# TTR – Transthyretin, Gallus gallus

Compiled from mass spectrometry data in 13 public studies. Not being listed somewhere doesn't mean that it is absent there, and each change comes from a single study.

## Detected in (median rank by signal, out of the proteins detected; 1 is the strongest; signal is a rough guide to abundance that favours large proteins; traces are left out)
• blood plasma — rank 4 of 410 (2 studies, 3 to 5)
• brain — rank 38 of 6300 (1 study)
• egg yolk — rank 33 of 58 (1 study)
• liver — rank 530 of 5300 (1 study)
• midbrain — rank 1200 of 5800 (1 study)
• breast muscle — rank 500 of 840 (2 studies, 240 to 750)
• bursa of Fabricius (Gallus gallus with Reticuloendotheliosis virus) — rank 1600 of 5600 (1 study)
• DT40 cells — rank 2900 of 6100 (1 study)

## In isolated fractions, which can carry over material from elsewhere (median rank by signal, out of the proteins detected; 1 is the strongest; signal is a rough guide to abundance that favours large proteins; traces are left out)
• egg yolk, extracellular vesicles — rank 51 of 490 (1 study)
• wastewater, soluble fraction (Homo sapiens with Sus scrofa with Gallus gallus with Bos taurus with Rattus norvegicus with Mus musculus) — rank 68 of 620 (1 study)

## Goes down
• severe necrotic enteritis vs control — blood plasma of broiler chickens — 1.8× (n=9)

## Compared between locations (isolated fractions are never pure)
• migrasomes (collagen) vs cell body — Gallus gallus embryo cells — 5.7× higher (n=3)
• migrasomes (trypsin) vs cell body — Gallus gallus embryo cells — 5.7× higher (n=2)